## CRT2 Calreticulin-2, Arabidopsis thaliana

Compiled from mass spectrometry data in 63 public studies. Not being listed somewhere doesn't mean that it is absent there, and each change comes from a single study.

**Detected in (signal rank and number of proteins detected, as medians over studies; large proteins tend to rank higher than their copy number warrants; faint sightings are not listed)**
- mature pollen | rank 47 of 3700 (1 study)
- leaf epidermis (Arabidopsis thaliana with Fusarium graminearum) | rank 80 of 3600 (1 study)
- leaf epidermis | rank 130 of 3700 (1 study)
- embryo | rank 140 of 1900 (1 study)
- whole plant | rank 370 of 4800 (4 studies, 290 to 1500)
- seedling | rank 630 of 4200 (16 studies, middle half 410 to 850)
- cell suspension culture | rank 680 of 4800 (1 study)
- dry seed | rank 710 of 2800 (1 study)
- root | rank 930 of 4800 (7 studies, 190 to 2600)
- rosette | rank 670 of 2500 (5 studies, 300 to 1500)
- seedling (Arabidopsis thaliana with Actinacidiphila bryophytorum) | rank 670 of 2400 (1 study)
- leaf | rank 760 of 2900 (10 studies, middle half 520 to 890)
- seed | rank 1000 of 4600 (2 studies, 300 to 1700)
- seedling (Arabidopsis thaliana with Actinacidiphila cocklensis) | rank 750 of 2400 (1 study)
- cultured cells | rank 1100 of 3500 (3 studies, 690 to 1200)
- shoot | rank 1300 of 4100 (6 studies, 350 to 4200)

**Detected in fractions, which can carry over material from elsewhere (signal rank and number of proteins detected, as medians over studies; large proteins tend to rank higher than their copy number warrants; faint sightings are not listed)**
- hypocotyl, cytosol | rank 65 of 2900 (1 study)
- cotyledon, soluble fraction | rank 170 of 1800 (1 study)
- hypocotyl, membranes | rank 150 of 910 (1 study)
- pollen, mitochondria | rank 190 of 880 (1 study)
- leaf, membranes | rank 340 of 2000 (2 studies, 220 to 470)
- leaf apoplast, apoplastic fluid (Arabidopsis thaliana with Albugo laibachii) | rank 410 of 2000 (1 study)
- leaf apoplast, apoplastic fluid (Arabidopsis thaliana with Albugo candida) | rank 450 of 2000 (1 study)
- leaf apoplast, apoplastic fluid | rank 450 of 1800 (1 study)
- seed, polysomes | rank 770 of 5300 (1 study)
- cell suspension culture, soluble fraction | rank 840 of 6000 (1 study)
- seed, monosomes | rank 920 of 6300 (1 study)
- inflorescence, nuclei-enriched extract | rank 760 of 3200 (1 study)
- chloroplasts | rank 940 of 3700 (1 study)

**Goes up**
- amiNAA10 knockdown vs wild type — leaves of Arabidopsis thaliana — 2.4-fold (n=3)
- pNHP1 line vs wild type — leaves of 28-day-old Arabidopsis thaliana plants — 4.8-fold (n=3)
- pNHP2 line vs wild type — leaves of 28-day-old Arabidopsis thaliana plants — 4.9-fold (n=3)
- 48 h vs 26 h after imbibition — seeds of Arabidopsis thaliana Col-0 — 1.6-fold (n=3)
- proUBQ10::sfGFP-MfnG (OMY-producing) vs wild type — shoots of 14-day-old Arabidopsis thaliana seedlings grown on MS Gelzan plates — 1.6-fold (n=3)
- nitrogen starvation vs control with nitrogen — Arabidopsis thaliana Col-0 plants — 1.6-fold (n=4)
- nitrogen starvation vs control with nitrogen, in atg7 knockout — Arabidopsis thaliana plants — 1.7-fold (n=4)

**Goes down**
- phosphite vs phosphate-starved — Arabidopsis thaliana suspension cell cultures — 1.6-fold (n=4)
- 72 h white light vs 0 h (etiolated) — whole seedlings of Arabidopsis thaliana Col-0 grown 3 days in the dark — 1.8-fold (n=3)
- 96 h white light vs 0 h (etiolated) — whole seedlings of Arabidopsis thaliana Col-0 grown 3 days in the dark — 1.9-fold (n=3)
- ctu2 mutant vs wild type — shoots of 15-day-old Arabidopsis thaliana seedlings — 1.8-fold (n=6)